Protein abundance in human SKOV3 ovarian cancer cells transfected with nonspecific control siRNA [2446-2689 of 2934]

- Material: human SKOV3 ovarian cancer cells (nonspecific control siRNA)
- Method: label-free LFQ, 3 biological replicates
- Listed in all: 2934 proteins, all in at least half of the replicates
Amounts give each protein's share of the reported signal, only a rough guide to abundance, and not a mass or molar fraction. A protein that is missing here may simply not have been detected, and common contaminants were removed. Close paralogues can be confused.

2446. ARPP19 [P56211]	17 ppm, detected in 2 of 3
2447. TEX10 [Q9NXF1]	17 ppm, detected in 2 of 3
2448. PVR [P15151]	17 ppm
2449. SMN1 [Q16637]	17 ppm
2450. ARHGEF12 [Q9NZN5]	17 ppm, detected in 2 of 3
2451. NOLC1 [Q14978]	17 ppm, detected in 2 of 3
2452. FBXO7 [Q9Y3I1]	17 ppm
2453. RAB4A [P20338]	17 ppm
2454. ATG5 [Q9H1Y0]	17 ppm
2455. JUND [P17535]	17 ppm
2456. SNX27 [Q96L92]	17 ppm, detected in 2 of 3
2457. RPA3 [P35244]	17 ppm
2458. NGEF [Q8N5V2]	17 ppm
2459. SLAIN2 [Q9P270]	17 ppm
2460. NAA35 [Q5VZE5]	16 ppm
2461. NIPSNAP2 [O75323]	16 ppm
2462. IK [Q13123]	16 ppm
2463. PREB [Q9HCU5]	16 ppm
2464. NAXD [Q8IW45]	16 ppm
2465. MACROD1 [Q9BQ69]	16 ppm
2466. TRA2A [Q13595]	16 ppm
2467. NUP35 [Q8NFH5]	16 ppm
2468. DAG1 [Q14118]	16 ppm
2469. NT5DC3 [Q86UY8]	16 ppm
2470. NT5C [Q8TCD5]	16 ppm
2471. BDH2 [Q9BUT1]	16 ppm
2472. GCA [P28676]	16 ppm
2473. APOOL [Q6UXV4]	16 ppm
2474. MGST1 [P10620]	16 ppm
2475. STRBP [Q96SI9]	16 ppm, detected in 2 of 3
2476. ZNF512B [Q96KM6]	16 ppm
2477. ARK2N [Q96B23]	16 ppm
2478. ASMTL [O95671]	16 ppm, detected in 2 of 3
2479. QNG1 [Q5T6V5]	16 ppm
2480. DHCR24 [Q15392]	16 ppm
2481. PES1 [O00541]	16 ppm
2482. REXO2 [Q9Y3B8]	16 ppm, detected in 2 of 3
2483. MRPL53 [Q96EL3]	16 ppm, detected in 2 of 3
2484. WDR55 [Q9H6Y2]	16 ppm, detected in 2 of 3
2485. DLGAP4 [Q9Y2H0]	16 ppm
2486. SMNDC1 [O75940]	16 ppm
2487. PPT1 [P50897]	16 ppm, detected in 2 of 3
2488. SNTB2 [Q13425]	16 ppm
2489. TIMM8A [O60220]	16 ppm
2490. STX10 [O60499]	15 ppm, detected in 2 of 3
2491. RRP1 [P56182]	15 ppm, detected in 2 of 3
2492. DCAF8 [Q5TAQ9]	15 ppm, detected in 2 of 3
2493. AGRN [O00468]	15 ppm
2494. ZNRD2 [O60232]	15 ppm
2495. ATOX1 [O00244]	15 ppm, detected in 2 of 3
2496. B3GAT3 [O94766]	15 ppm
2497. CCDC9 [Q9Y3X0]	15 ppm
2498. RNF40 [O75150]	15 ppm
2499. IFIT3 [O14879]	15 ppm
2500. IKBKG [Q9Y6K9]	15 ppm
2501. RARS2 [Q5T160]	15 ppm
2502. HGH1 [Q9BTY7]	15 ppm
2503. PITPNA [Q00169]	15 ppm, detected in 2 of 3
2504. WRNIP1 [Q96S55]	15 ppm
2505. GOLIM4 [O00461]	15 ppm
2506. PEF1 [Q9UBV8]	15 ppm
2507. LSM14A [Q8ND56]	15 ppm, detected in 2 of 3
2508. GSS [P48637]	15 ppm
2509. QSOX1 [O00391]	15 ppm
2510. MLST8 [Q9BVC4]	15 ppm
2511. PLEKHF1 [Q96S99]	15 ppm
2512. SCAMP1 [O15126]	15 ppm, detected in 2 of 3
2513. RBM17 [Q96I25]	15 ppm
2514. PDCL3 [Q9H2J4]	15 ppm
2515. POLR2H [P52434]	15 ppm
2516. ARHGAP35 [Q9NRY4]	15 ppm
2517. PLEKHA2 [Q9HB19]	15 ppm
2518. PRPS1 [P60891]	15 ppm
2519. DHRS7 [Q9Y394]	15 ppm, detected in 2 of 3
2520. ERGIC3 [Q9Y282]	15 ppm
2521. GTF3C4 [Q9UKN8]	15 ppm
2522. DNAAF5 [Q86Y56]	15 ppm
2523. PLOD3 [O60568]	15 ppm, detected in 2 of 3
2524. GTF3C1 [Q12789]	15 ppm
2525. NIPBL [Q6KC79]	15 ppm
2526. PSMG2 [Q969U7]	15 ppm
2527. CLUH [O75153]	15 ppm
2528. MRPL28 [Q13084]	15 ppm
2529. PHIP [Q8WWQ0]	15 ppm, detected in 2 of 3
2530. ATRX [P46100]	15 ppm
2531. HSPA4L [O95757]	15 ppm, detected in 2 of 3
2532. POP1 [Q99575]	15 ppm
2533. PSPH [P78330]	15 ppm, detected in 2 of 3
2534. TUBGCP3 [Q96CW5]	15 ppm, detected in 2 of 3
2535. ADI1 [Q9BV57]	14 ppm
2536. VPS13A [Q96RL7]	14 ppm, detected in 2 of 3
2537. NME3 [Q13232]	14 ppm, detected in 2 of 3
2538. UTP6 [Q9NYH9]	14 ppm
2539. TM9SF1 [O15321]	14 ppm, detected in 2 of 3
2540. DIAPH2 [O60879]	14 ppm
2541. MICU1 [Q9BPX6]	14 ppm, detected in 2 of 3
2542. PFN2 [P35080]	14 ppm, detected in 2 of 3
2543. THNSL1 [Q8IYQ7]	14 ppm
2544. SRGAP1/SRGAP3 [Q7Z6B7]	14 ppm
2545. NDUFAF4 [Q9P032]	14 ppm
2546. IPO8 [O15397]	14 ppm
2547. FAM98A [Q8NCA5]	14 ppm
2548. AGL [P35573]	14 ppm, detected in 2 of 3
2549. DBT [P11182]	14 ppm, detected in 2 of 3
2550. DHX38 [Q92620]	14 ppm
2551. FLYWCH2 [Q96CP2]	14 ppm, detected in 2 of 3
2552. ALG2 [Q9H553]	14 ppm
2553. M6PR [P20645]	14 ppm, detected in 2 of 3
2554. OXR1 [Q8N573]	14 ppm
2555. BPTF [Q12830]	14 ppm, detected in 2 of 3
2556. CADM4 [Q8NFZ8]	14 ppm
2557. AAK1 [Q2M2I8]	14 ppm
2558. SCAF11 [Q99590]	14 ppm
2559. SUPV3L1 [Q8IYB8]	14 ppm
2560. CCDC90B [Q9GZT6]	14 ppm
2561. ERLIN1 [O75477]	14 ppm
2562. CISD2 [Q8N5K1]	14 ppm, detected in 2 of 3
2563. MAP2K1 [Q02750]	14 ppm
2564. DCAF1 [Q9Y4B6]	14 ppm
2565. FAM3C [Q92520]	14 ppm, detected in 2 of 3
2566. PLRG1 [O43660]	14 ppm
2567. USP25 [Q9UHP3]	14 ppm
2568. PIP4P1 [Q86T03]	14 ppm, detected in 2 of 3
2569. NMD3 [Q96D46]	13 ppm
2570. HSPA14 [Q0VDF9]	13 ppm
2571. DLG3 [Q92796]	13 ppm
2572. GID8 [Q9NWU2]	13 ppm
2573. SSU72 [Q9NP77]	13 ppm
2574. PIK3R1 [P27986]	13 ppm
2575. NADK2 [Q4G0N4]	13 ppm
2576. SPP1 [P10451]	13 ppm
2577. CNOT9 [Q92600]	13 ppm, detected in 2 of 3
2578. SETD3 [Q86TU7]	13 ppm, detected in 2 of 3
2579. LGALSL [Q3ZCW2]	13 ppm, detected in 2 of 3
2580. CGNL1 [Q0VF96]	13 ppm
2581. INPP1 [P49441]	13 ppm
2582. RRM2B [Q7LG56]	13 ppm
2583. ASCC3 [Q8N3C0]	13 ppm
2584. MFAP1 [P55081]	13 ppm, detected in 2 of 3
2585. BCKDHA [P12694]	13 ppm, detected in 2 of 3
2586. MRPS23 [Q9Y3D9]	13 ppm
2587. VPS18 [Q9P253]	13 ppm, detected in 2 of 3
2588. TP53I3 [Q53FA7]	13 ppm, detected in 2 of 3
2589. GYS1 [P13807]	13 ppm
2590. NCOR2 [Q9Y618]	13 ppm, detected in 2 of 3
2591. UBL4A [P11441]	13 ppm
2592. PPP4R2 [Q9NY27]	13 ppm
2593. MRPS18B [Q9Y676]	13 ppm
2594. DHX29 [Q7Z478]	13 ppm, detected in 2 of 3
2595. UTP20 [O75691]	13 ppm, detected in 2 of 3
2596. LDLR [P01130]	13 ppm, detected in 2 of 3
2597. RFC5 [P40937]	13 ppm, detected in 2 of 3
2598. FARP1 [Q9Y4F1]	13 ppm
2599. TXNIP [Q9H3M7]	13 ppm
2600. MRPL21 [Q7Z2W9]	13 ppm
2601. FAM91A1 [Q658Y4]	13 ppm, detected in 2 of 3
2602. MED1 [Q15648]	13 ppm
2603. PMM2 [O15305]	13 ppm
2604. RTN3 [O95197]	13 ppm
2605. SMARCD1 [Q96GM5]	13 ppm
2606. ALG5 [Q9Y673]	13 ppm
2607. MMS19 [Q96T76]	12 ppm, detected in 2 of 3
2608. GALNS [P34059]	12 ppm
2609. SNX12 [Q9UMY4]	12 ppm, detected in 2 of 3
2610. SNAPIN [O95295]	12 ppm
2611. DUS3L [Q96G46]	12 ppm, detected in 2 of 3
2612. EML3 [Q32P44]	12 ppm, detected in 2 of 3
2613. EIF4B [P23588]	12 ppm, detected in 2 of 3
2614. CDC42SE2 [Q9NRR3]	12 ppm, detected in 2 of 3
2615. BLMH [Q13867]	12 ppm
2616. URI1 [O94763]	12 ppm
2617. EIF4G3 [O43432]	12 ppm, detected in 2 of 3
2618. UBAP2 [Q5T6F2]	12 ppm
2619. ELP1 [O95163]	12 ppm, detected in 2 of 3
2620. SPATS2 [Q86XZ4]	12 ppm, detected in 2 of 3
2621. PALS2 [Q9NZW5]	12 ppm, detected in 2 of 3
2622. ILVBL [A1L0T0]	12 ppm
2623. XPNPEP3 [Q9NQH7]	12 ppm, detected in 2 of 3
2624. KDM1A [O60341]	12 ppm, detected in 2 of 3
2625. EMG1 [Q92979]	12 ppm
2626. CETN2 [P41208]	12 ppm, detected in 2 of 3
2627. OGA [O60502]	12 ppm, detected in 2 of 3
2628. DDX60 [Q8IY21]	12 ppm, detected in 2 of 3
2629. MRPL18 [Q9H0U6]	12 ppm, detected in 2 of 3
2630. UBFD1 [O14562]	12 ppm, detected in 2 of 3
2631. GPHN [Q9NQX3]	12 ppm
2632. FOXO3 [O43524]	12 ppm, detected in 2 of 3
2633. UTP4 [Q969X6]	12 ppm
2634. CRYL1 [Q9Y2S2]	12 ppm, detected in 2 of 3
2635. TMED1 [Q13445]	12 ppm, detected in 2 of 3
2636. GMPPA [Q96IJ6]	12 ppm
2637. DNTTIP2 [Q5QJE6]	12 ppm, detected in 2 of 3
2638. GGPS1 [O95749]	12 ppm, detected in 2 of 3
2639. ABCC3 [O15438]	12 ppm
2640. FBXO2 [Q9UK22]	12 ppm
2641. GCC2 [Q8IWJ2]	12 ppm, detected in 2 of 3
2642. DGKA [P23743]	12 ppm, detected in 2 of 3
2643. COG7 [P83436]	11 ppm, detected in 2 of 3
2644. FGD4 [Q96M96]	11 ppm, detected in 2 of 3
2645. FRYL [O94915]	11 ppm, detected in 2 of 3
2646. ARIH1 [Q9Y4X5]	11 ppm
2647. LAMA3 [Q16787]	11 ppm, detected in 2 of 3
2648. ATG2B [Q96BY7]	11 ppm
2649. NUP88 [Q99567]	11 ppm, detected in 2 of 3
2650. EXOSC5 [Q9NQT4]	11 ppm
2651. VPS33B [Q9H267]	11 ppm, detected in 2 of 3
2652. GLTP [Q9NZD2]	11 ppm, detected in 2 of 3
2653. BRCC3 [P46736]	11 ppm, detected in 2 of 3
2654. DIP2B [Q9P265]	11 ppm
2655. EXOC1 [Q9NV70]	11 ppm, detected in 2 of 3
2656. CUX1 [Q13948]	11 ppm
2657. DHX30 [Q7L2E3]	11 ppm
2658. SPAG1 [Q07617]	11 ppm, detected in 2 of 3
2659. IDI1 [Q13907]	11 ppm
2660. WDR44 [Q5JSH3]	11 ppm
2661. TUBB4A [P04350]	11 ppm, detected in 2 of 3
2662. EXOSC8 [Q96B26]	11 ppm
2663. SHC1 [P29353]	11 ppm
2664. RBM26 [Q5T8P6]	11 ppm
2665. NEU1 [Q99519]	11 ppm
2666. UTP14A [Q9BVJ6]	11 ppm
2667. LSM12 [Q3MHD2]	11 ppm, detected in 2 of 3
2668. P3H1 [Q32P28]	11 ppm, detected in 2 of 3
2669. TSC22D4/TSC22D3/TSC22D2/… [Q9Y3Q8]	11 ppm, detected in 2 of 3
2670. SLC16A3 [O15427]	11 ppm
2671. ASH2L [Q9UBL3]	11 ppm
2672. SNAP23 [O00161]	11 ppm, detected in 2 of 3
2673. PRKCI [P41743]	11 ppm, detected in 2 of 3
2674. PREPL [Q4J6C6]	11 ppm
2675. ARMC1 [Q9NVT9]	11 ppm, detected in 2 of 3
2676. GATD1 [Q8NB37]	11 ppm
2677. NUP37 [Q8NFH4]	11 ppm
2678. PAK4 [O96013]	11 ppm
2679. VPS45 [Q9NRW7]	10 ppm
2680. ARFRP1 [Q13795]	10 ppm
2681. ABHD12 [Q8N2K0]	10 ppm
2682. DIMT1 [Q9UNQ2]	10 ppm
2683. RRP7A [Q9Y3A4]	10 ppm
2684. ACSF2 [Q96CM8]	10 ppm
2685. FRMD8 [Q9BZ67]	10 ppm
2686. PLD3 [Q8IV08]	10 ppm
2687. SREK1 [Q8WXA9]	10 ppm, detected in 2 of 3
2688. NADSYN1 [Q6IA69]	10 ppm
2689. PTPN2 [P17706]	10 ppm